# Proteins in leaves of uninoculated rice (Oryza sativa) expressing the Magnaporthe oryzae xylanase MoXYL1 (rows 1–253 of 3041)

Nipponbare rice was transformed to express MoXYL1, an endo-1,4-beta-xylanase secreted by the rice blast fungus Magnaporthe oryzae, under the promoter of a rice DUF26 domain gene. MoXYL1 induces plant cell death and is studied as a trigger of rice immunity. Total protein from leaves of two independent transgenic lines, not exposed to the fungus, was measured by label-free data-independent acquisition mass spectrometry.

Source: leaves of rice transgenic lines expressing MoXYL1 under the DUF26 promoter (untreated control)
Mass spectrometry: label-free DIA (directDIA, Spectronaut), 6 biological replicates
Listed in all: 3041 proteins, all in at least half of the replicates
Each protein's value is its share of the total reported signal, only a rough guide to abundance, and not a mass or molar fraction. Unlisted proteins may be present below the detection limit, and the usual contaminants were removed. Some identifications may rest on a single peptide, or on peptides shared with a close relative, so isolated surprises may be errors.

RCA – Ribulose bisphosphate carboxylase/oxygenase activase, chloroplastic [P93431]  6.1%
RBCS1 – Ribulose bisphosphate carboxylase small subunit, chloroplastic 2 [P18566]  2.4%
REFA1 – Elongation factor 1-alpha [O64937]  1.9%
CAB1R – Chlorophyll a-b binding protein 1, chloroplastic [P12330]  1.5%
ALDP – Fructose-bisphosphate aldolase, chloroplastic [Q40677]  1.5%
FBA3 – Fructose-bisphosphate aldolase 3, cytoplasmic [Q5N725]  1.2%
LOC_Os10g21250 – photosystem I  1.1%
CATA – Catalase isozyme A [Q0E4K1]  1%
CAB2R – Chlorophyll a-b binding protein 2, chloroplastic [P12331]  1%
GAPC2 – Glyceraldehyde-3-phosphate dehydrogenase 2, cytosolic [Q7FAH2]  0.99%
PSBS1 – Photosystem II 22 kDa protein 1, chloroplastic [Q943K1]  0.93%
H2B.3/H2B.4/H2B.10/… – Histone H2B.3 [Q94JJ7]  0.84%
LOC_Os10g21290 – Cytochrome f  0.84%
PETE – Plastocyanin, chloroplastic [Q0DFC9]  0.76%
RCABP89 – Chlorophyll a-b binding protein, chloroplastic [Q10HD0]  0.72%
GLU – Ferredoxin-dependent glutamate synthase, chloroplastic [Q69RJ0]  0.64%
GLN2 – Glutamine synthetase, chloroplastic [P14655]  0.61%
LOC_Os03g03720 – Glyceraldehyde-3-phosphate dehydrogenase  0.6%
TPI – Triosephosphate isomerase, cytosolic [P48494]  0.59%
LOC_Os11g26850 – Adenosylhomocysteinase  0.57%
LOC_Os11g42500 – Dirigent protein  0.57%
BAS1 – 2-Cys peroxiredoxin BAS1, chloroplastic [Q6ER94]  0.53%
PIP1-2 – Probable aquaporin PIP1-2 [Q7XSQ9]  0.53%
Os10g0478200 – Malate dehydrogenase, cytoplasmic [Q7XDC8]  0.53%
LOC_Os11g47760 – Heat shock cognate 70 kDa protein, putative, expressed  0.53%
LOC_Os11g38260 – Harpin binding protein 1, putative, expressed  0.52%
GER5 – Germin-like protein 8-14 [Q6ZBZ2]  0.49%
Os12g0623900 – 5-methyltetrahydropteroyltriglutamate--homocysteine methyltransferase 1 [Q2QLY5]  0.49%
LOC_Os11g13890 – Chlorophyll a-b binding protein, chloroplastic  0.47%
BIP4 – Heat shock 70 kDa protein BIP4 [Q75HQ0]  0.47%
LOC_Os11g42550 – Dirigent protein  0.46%
PSAH – Photosystem I reaction center subunit VI, chloroplastic [Q0DG05]  0.45%
LOC_Os12g23200 – Photosystem I reaction center subunit XI, chloroplastic  0.45%
LFNR2 – Ferredoxin--NADP reductase, leaf isozyme 2, chloroplastic [Q6ZFJ3]  0.42%
ACT1 – Actin-1 [Q10DV7]  0.41%
CHLP – Geranylgeranyl diphosphate reductase, chloroplastic [Q6Z2T6]  0.4%
Os02g0718900 – ADP,ATP carrier protein, mitochondrial [P31691]  0.36%
CLPC2 – Chaperone protein ClpC2, chloroplastic [Q2QVG9]  0.36%
LOC_Os12g17910 – 60 kDa chaperonin alpha subunit  0.35%
COMT – Flavone 3'-O-methyltransferase 1 [Q6ZD89]  0.35%
GSA – Glutamate-1-semialdehyde 2,1-aminomutase, chloroplastic [Q6YZE2]  0.35%
PSBS2 – Photosystem II 22 kDa protein 2, chloroplastic [Q0J8R9]  0.34%
SAM2 – S-adenosylmethionine synthase 2 [P93438]  0.34%
PORB – Protochlorophyllide reductase B, chloroplastic [Q8W3D9]  0.33%
LOC_Os12g23180 – Os12g0420200 protein  0.33%
POX22.3 – Peroxidase 22.3 [Q7F1U0]  0.33%
LOC_Os03g52840 – Serine hydroxymethyltransferase  0.32%
PIP2-6 – Probable aquaporin PIP2-6 [Q7XLR1]  0.32%
LOC_Os12g38000 – 60S ribosomal protein L2  0.32%
LOC_Os03g56280 – Malate dehydrogenase  0.31%
GLYI-11 – Lactoylglutathione lyase [Q948T6]  0.31%
LOC_Os12g37260 – Lipoxygenase  0.31%
CATB – Catalase isozyme B [Q0D9C4]  0.31%
LOC_Os03g04410 – Aconitate hydratase  0.3%
Os03g0267300 – Fructose-1,6-bisphosphatase, chloroplastic [O64422]  0.29%
GAPC1 – Glyceraldehyde-3-phosphate dehydrogenase 1, cytosolic [Q0J8A4]  0.29%
LOC_Os03g22010 – Peroxidase 2, putative, expressed  0.29%
LOC_Os03g16860 – 70 kDa heat shock protein  0.29%
RPS8 – Small ribosomal subunit protein eS8 [P49199]  0.29%
ADI1 – Ferredoxin-1, chloroplastic [Q0J8M2]  0.29%
LOC_Os12g10580 – Ribulose bisphosphate carboxylase large chain  0.28%
R40C1 – Ricin B-like lectin R40C1 [Q10M12]  0.27%
PIP2-7 – Probable aquaporin PIP2-7 [Q651D5]  0.26%
LOC_Os03g16920 – Heat shock cognate 70 kDa protein, putative, expressed  0.25%
LOC_Os03g50480 – phosphoglucomutase (alpha-D-glucose-1,6-bisphosphate-dependent)  0.25%
SUS1 – Sucrose synthase 1 [P31924]  0.25%
Os02g0146600 – Eukaryotic initiation factor 4A-3 [Q6Z2Z4]  0.24%
Os01g0505400 – 2-hydroxyacyl-CoA lyase [Q0JMH0]  0.24%
LOC_Os11g06750 – Os11g0168200 protein  0.24%
UGD3 – UDP-glucose 6-dehydrogenase 3 [Q9AUV6]  0.23%
RPS27AA – Ubiquitin-ribosomal protein eS31z fusion protein [Q9ARZ9]  0.23%
LOC_Os03g64210 – 60 kDa chaperonin alpha subunit  0.23%
LOC_Os03g20100 – Small ribosomal subunit protein bS1c  0.23%
AT9 – Acyl transferase 9 [Q9LGQ6]  0.23%
LOC_Os03g53800 – Glycosyl hydrolase family 3 N terminal domain containing protein, expressed  0.22%
LOC_Os03g40180 – Ribosomal protein L15  0.22%
Os02g0794700 – Leucine aminopeptidase 2, chloroplastic [Q6K669]  0.22%
LOC_Os10g08930 – 40S ribosomal protein S20, putative, expressed  0.21%
FTSH1 – ATP-dependent zinc metalloprotease FTSH 1, chloroplastic [Q5Z974]  0.21%
HEMC – Porphobilinogen deaminase, chloroplastic [Q6H6D2]  0.21%
FRK2 – Fructokinase-2 [Q0J8G4]  0.2%
RPE – Ribulose-phosphate 3-epimerase, chloroplastic [Q9ZTP5]  0.2%
LOC_Os03g56670 – Photosystem I reaction center subunit III  0.2%
MDAR4 – Monodehydroascorbate reductase 4, cytosolic [Q6ZJ08]  0.2%
LOC_Os03g04220 – glutathione transferase  0.2%
Os11g0148500 – Pyruvate kinase 1, cytosolic [Q2RAK2]  0.2%
CAD8C – Probable cinnamyl alcohol dehydrogenase 8C [Q6ERW7]  0.2%
GDCSH – Glycine cleavage system H protein, mitochondrial [A3C6G9]  0.19%
LOC_Os11g32260 – Alpha-mannosidase  0.19%
Os08g0191100 – Putative aconitate hydratase, cytoplasmic [Q6YZX6]  0.19%
Os12g0104800 – Clathrin heavy chain 2 [Q2QYW2]  0.18%
LOC_Os11g26860 – glycine hydroxymethyltransferase  0.18%
LOC_Os10g35030 – IAP100, putative, expressed  0.18%
LOC_Os03g06230 – Expressed protein  0.17%
Os03g0776000 – Glucose-6-phosphate isomerase, cytosolic A [P42862]  0.17%
CFBP1 – Fructose-1,6-bisphosphatase, cytosolic [Q0JHF8]  0.17%
FTSH2 – ATP-dependent zinc metalloprotease FTSH 2, chloroplastic [Q655S1]  0.17%
TIP2-2 – Probable aquaporin TIP2-2 [Q5Z6F0]  0.17%
LOC_Os10g17280 – ATP synthase subunit gamma, mitochondrial  0.17%
LOC_Os10g35010 – Chloroplast inner envelope protein, putative, expressed  0.16%
LOC_Os06g15990.1 – Aldehyde dehydrogenase  0.16%
CPX – Oxygen-dependent coproporphyrinogen-III oxidase, chloroplastic [Q7XPL2]  0.16%
PRXIIE-2 – Peroxiredoxin-2E-2, chloroplastic [Q7F8S5]  0.15%
LOC_Os03g14450 – phosphopyruvate hydratase  0.15%
Os01g0357100 – Ferredoxin--nitrite reductase, chloroplastic [Q42997]  0.15%
PDX11 – Probable pyridoxal 5'-phosphate synthase subunit PDX1.1 [Q69LA6]  0.15%
GLN1-1 – Glutamine synthetase cytosolic isozyme 1-1 [P14656]  0.15%
BIP1 – Heat shock 70 kDa protein BIP1 [Q6Z7B0]  0.15%
LOC_Os12g09430 – Transposable element protein, putative, Transposase_28  0.14%
TUBB1 – Tubulin beta-1 chain [Q43594]  0.14%
Os05g0573700 – Ketol-acid reductoisomerase, chloroplastic [Q65XK0]  0.14%
PIP2-1 – Probable aquaporin PIP2-1 [Q8H5N9]  0.14%
RACK1A – Small ribosomal subunit protein RACK1z [P49027]  0.14%
TUBB3 – Tubulin beta-3 chain [Q40665]  0.14%
ISPG – 4-hydroxy-3-methylbut-2-en-1-yl diphosphate synthase (ferredoxin), chloroplastic [Q6K8J4]  0.14%
Os04g0650000 – Oryzain alpha chain [P25776]  0.14%
Os03g0815200 – Probable methylenetetrahydrofolate reductase (NADH) [Q75HE6]  0.14%
PLD1 – Phospholipase D alpha 1 [Q43007]  0.14%
APX2 – L-ascorbate peroxidase 2, cytosolic [Q9FE01]  0.13%
MDAR3 – Monodehydroascorbate reductase 3, cytosolic [Q652L6]  0.13%
LFNR1 – Ferredoxin--NADP reductase, leaf isozyme 1, chloroplastic [P41344]  0.13%
ACT2 – Actin-2 [A3C6D7]  0.13%
VDAC2 – Mitochondrial outer membrane protein porin 2 [Q6L5I5]  0.13%
LOC_Os11g33190 – F-box domain containing protein, expressed  0.13%
PDC2 – Pyruvate decarboxylase 2 [Q10MW3]  0.13%
LOC_Os12g38640 – Expressed protein  0.13%
AP25 – Aspartyl protease 25 [Q6F4N5]  0.12%
SUS2 – Sucrose synthase 2 [P30298]  0.12%
LOC_Os03g03020 – Large ribosomal subunit protein uL11c  0.12%
RAN2 – GTP-binding nuclear protein Ran-2 [Q7GD79]  0.12%
SODCP – Superoxide dismutase [Cu-Zn], chloroplastic [P93407]  0.12%
LOC_Os03g51600 – Tubulin alpha chain  0.12%
Os01g0760600 – Aspartate aminotransferase, cytoplasmic [P37833]  0.12%
Os12g0615400 – 2-methyl-6-phytyl-1,4-hydroquinone methyltransferase 2, chloroplastic [Q2QM69]  0.12%
ACC2 – Acetyl-CoA carboxylase 2 [B9FK36]  0.12%
SDH1 – Succinate dehydrogenase [ubiquinone] flavoprotein subunit, mitochondrial [Q6ZDY8]  0.12%
LOC_Os12g36194 – Nucleoside diphosphate kinase  0.12%
Os08g0242700 – ACT domain-containing protein DS12, chloroplastic [Q0J709]  0.12%
GLN1-2 – Glutamine synthetase cytosolic isozyme 1-2 [P14654]  0.12%
4CL3 – 4-coumarate--CoA ligase 3 [Q6ETN3]  0.11%
PETs – Polyprotein of EF-Ts, chloroplastic [Q2QP54]  0.11%
PBF1 – Proteasome subunit beta type-1 [O64464]  0.11%
LOC_Os10g30580 – Cell division cycle protein 48, putative, expressed  0.11%
TIP1-1 – Probable aquaporin TIP1-1 [P50156]  0.11%
LOC_Os11g02450 – Elongation factor P, putative, expressed  0.11%
PRXIIC – Peroxiredoxin-2C [Q9FR35]  0.11%
Os03g0337600 – Uroporphyrinogen decarboxylase 2, chloroplastic [Q10LR9]  0.11%
LOC_Os03g12020 – 50S ribosomal protein L15, chloroplast, putative, expressed  0.11%
Os08g0562700 – Puromycin-sensitive aminopeptidase [B7EA73]  0.11%
LOC_Os03g53860 – Glycosyl hydrolase family 3 N terminal domain containing protein, expressed  0.11%
TUBB7 – Tubulin beta-7 chain [P37832]  0.1%
LOC_Os03g55110 – 26S proteasome non-ATPase regulatory subunit 10, putative, expressed  0.1%
LOC_Os12g14930 – ATP synthase protein MI25  0.1%
MSRA4 – Peptide methionine sulfoxide reductase A4, chloroplastic [Q336R9]  0.1%
HXK6 – Hexokinase-6 [Q8LQ68]  0.1%
AGD2 – Probable LL-diaminopimelate aminotransferase, chloroplastic [Q10MQ2]  0.1%
NDKR – Nucleoside diphosphate kinase 1 [Q07661]  0.099%
Os05g0401100 – UPF0603 protein Os05g0401100, chloroplastic [Q6ATY4]  0.099%
PAL – Phenylalanine ammonia-lyase [P14717]  0.099%
CHS1 – Chalcone synthase 1 [Q2R3A1]  0.099%
ACLB-1 – ATP-citrate synthase beta chain protein 1 [Q93VT8]  0.099%
TPP2 – Tripeptidyl-peptidase 2 [Q6ESI7]  0.098%
CEBIP – Chitin elicitor-binding protein [Q8H8C7]  0.098%
TUBB4 – Tubulin beta-4 chain [P45960]  0.097%
Os03g0693900/Os03g0694000 – Germin-like protein 3-5 [Q851K0]  0.097%
LOC_Os03g34040 – Ribosomal protein S5 containing protein, expressed  0.095%
Os01g0813400/ARF – ADP-ribosylation factor 1 [Q06396]  0.094%
LOC_Os03g50540 – NADH-ubiquinone oxidoreductase 75 kDa subunit, mitochondrial, putative, expressed  0.094%
SG12 – Large ribosomal subunit protein uL16y [Q0DKF0]  0.093%
Os03g0784700 – Ferredoxin--NADP reductase, root isozyme, chloroplastic [P41345]  0.093%
ADH1 – Alcohol dehydrogenase 1 [Q2R8Z5]  0.092%
LOC_Os03g38000 – 30S ribosomal protein S3, chloroplastic  0.092%
Os02g0815500 – Alcohol dehydrogenase class-3 [Q0DWH1]  0.09%
Os09g0509200 – Pyruvate dehydrogenase E1 component subunit beta-2, mitochondrial [Q0J0H4]  0.09%
RPS4 – Small ribosomal subunit protein eS4 [P49398]  0.09%
LOC_Os03g38260 – Ribosomal protein L19  0.09%
LOC_Os03g55090 – Alpha-1,4 glucan phosphorylase  0.09%
LOC_Os12g32240 – Eukaryotic translation initiation factor 5A  0.089%
GLO5 – Glycolate oxidase 5 [Q6YT73]  0.089%
PAA1 – Proteasome subunit alpha type-6 [Q9LSU3]  0.089%
LOC_Os12g03880 – 60S acidic ribosomal protein P0  0.087%
CHLI – Magnesium-chelatase subunit ChlI, chloroplastic [Q53RM0]  0.087%
CARB – Carbamoyl phosphate synthase arginine-specific large chain, chloroplastic [B9EXM2]  0.087%
RAF1 – Rubisco accumulation factor 1, chloroplastic [Q7XDY9]  0.086%
APX1 – L-ascorbate peroxidase 1, cytosolic [Q10N21]  0.084%
LOC_Os03g16980 – UDP-glucuronic acid decarboxylase 1  0.084%
Os03g0827700 – DEAD-box ATP-dependent RNA helicase 3, chloroplastic [Q0DM51]  0.084%
RPL11 – Large ribosomal subunit protein uL5 [Q0DK10]  0.084%
Os03g0406200 – Elongation factor 1-delta 2 [Q40682]  0.083%
LOC_Os03g11410 – mitochondrial processing peptidase  0.082%
Os06g0152100 – Profilin LP04 [Q5VMJ3]  0.08%
PPOX1 – Protoporphyrinogen oxidase, chloroplastic [Q9AR38]  0.079%
RPS16A – Small ribosomal subunit protein uS9 [Q0IQF7]  0.079%
FAH – Fumarylacetoacetase [Q6H7M1]  0.079%
LOC_Os03g38950 – Expressed protein  0.078%
PIP2-2 – Probable aquaporin PIP2-2 [Q6K215]  0.077%
TUBA1 – Tubulin alpha-1 chain [P28752]  0.077%
LOC_Os12g33080 – 2-oxoglutarate/malate translocator, chloroplast, putative, expressed  0.077%
AGPS2 – Glucose-1-phosphate adenylyltransferase small subunit 2, chloroplastic/amyloplastic/cytosolic [P15280]  0.076%
LOC_Os12g21798 – Small ribosomal subunit protein eS1  0.076%
Os07g0577700 – Succinate--CoA ligase [ADP-forming] subunit alpha, mitochondrial [Q6ZL94]  0.075%
GAPC3 – Glyceraldehyde-3-phosphate dehydrogenase 3, cytosolic [Q6K5G8]  0.075%
FRK1 – Fructokinase-1 [Q0JGZ6]  0.075%
THI1 – Thiamine thiazole synthase, chloroplastic [Q7XXS4]  0.074%
DPE2 – 4-alpha-glucanotransferase DPE2 [Q69Q02]  0.074%
G6PGH2 – 6-phosphogluconate dehydrogenase, decarboxylating 2, chloroplastic [Q2R480]  0.073%
LOC_Os03g64020 – Expressed protein  0.073%
Os06g0196300 – Peroxiredoxin Q, chloroplastic [P0C5D5]  0.073%
CATC – Catalase isozyme C [Q10S82]  0.073%
PRXIIF – Peroxiredoxin-2F, mitochondrial [Q9SDD6]  0.072%
PORA – Protochlorophyllide reductase A, chloroplastic [Q7XKF3]  0.072%
LOC_Os11g24450 – 2-oxoglutarate/malate translocator (Clone OMT103), mitochondrial membrane-proso millet  0.072%
LOC_Os03g05980 – 30S ribosomal protein S4, chloroplastic  0.072%
UAM1 – UDP-arabinopyranose mutase 1 [Q8H8T0]  0.071%
SODCC2 – Superoxide dismutase [Cu-Zn] 2 [P28757]  0.07%
PPT1 – Phosphoenolpyruvate/phosphate translocator 1, chloroplastic [Q69VR7]  0.07%
LOC_Os10g11140 – phosphoglucomutase (alpha-D-glucose-1,6-bisphosphate-dependent)  0.069%
APY3 – Probable apyrase 3 [Q2QYE1]  0.069%
CAD8A – Probable cinnamyl alcohol dehydrogenase 8A [Q6ERX1]  0.069%
SODCC1 – Superoxide dismutase [Cu-Zn] 1 [Q0DRV6]  0.068%
PAP3 – Probable plastid-lipid-associated protein 3, chloroplastic [Q7XBW5]  0.068%
Os02g0532500 – Germin-like protein 2-4 [Q6ESF0]  0.067%
LOC_Os12g08770 – Photosystem I reaction center subunit N, chloroplastic  0.067%
GDH1 – Glutamate dehydrogenase 1, mitochondrial [Q852M0]  0.067%
RPS20 – Small ribosomal subunit protein uS10 [P35686]  0.067%
SAM1 – S-adenosylmethionine synthase 1 [Q0DKY4]  0.066%
APX4 – Probable L-ascorbate peroxidase 4, peroxisomal [Q6ZJJ1]  0.066%
PAG1 – Proteasome subunit alpha type-3 [Q9LSU0]  0.066%
LOC_Os11g13850 – Os11g0242400 protein  0.065%
RPS26 – Small ribosomal subunit protein eS26 [P49216]  0.065%
PAO – Pheophorbide a oxygenase, chloroplastic [Q0DV66]  0.065%
ZEP – Zeaxanthin epoxidase, chloroplastic [Q0JCU7]  0.064%
LOC_Os10g38710 – glutathione transferase  0.064%
LOC_Os03g06200 – Phosphoserine aminotransferase  0.063%
RPS19A – Small ribosomal subunit protein eS19 [P40978]  0.063%
BADH2 – Betaine aldehyde dehydrogenase 2 [Q84LK3]  0.063%
Os02g0218200 – Aminopeptidase M1-A [Q6Z6L4]  0.062%
LOC_Os12g07110 – 4-coumarate--CoA ligase  0.061%
PAP2 – Probable plastid-lipid-associated protein 2, chloroplastic [Q6K439]  0.06%
CIN1 – Beta-fructofuranosidase, insoluble isoenzyme 1 [Q0E0P0]  0.06%
SPS4 – Probable sucrose-phosphate synthase 4 [Q6ZHZ1]  0.06%
LOC_Os03g09020 – Os03g0189600 protein  0.06%
LOC_Os03g60820 – Sugar transporter family protein, putative, expressed  0.059%
Os04g0656100 – Plasma membrane ATPase [Q7XPY2]  0.059%
Os07g0201100 – Coatomer subunit gamma-2 [Q6Z382]  0.059%
G6PGH1 – 6-phosphogluconate dehydrogenase, decarboxylating 1 [Q9LI00]  0.059%
CDKF-2 – Putative cyclin-dependent kinase F-2 [Q2QSL4]  0.059%
DHAR1 – Probable glutathione S-transferase DHAR1, cytosolic [Q65XA0]  0.058%
petC – Cytochrome b6-f complex iron-sulfur subunit, chloroplastic [Q69S39]  0.058%
EXPA2 – Expansin-A2 [Q40636]  0.058%
LOC_Os10g22520 – Cellulase containing protein, expressed  0.058%
FBA1 – Fructose-bisphosphate aldolase 1, cytoplasmic [P17784]  0.058%
CYP75B4 – Flavonoid 3'-monooxygenase CYP75B4 [Q8LM92]  0.057%

Rubisco activase, the Rubisco small subunit, chlorophyll a/b-binding proteins and chloroplast aldolase dominate, as in any green leaf. The list combines two independent transgenic lines.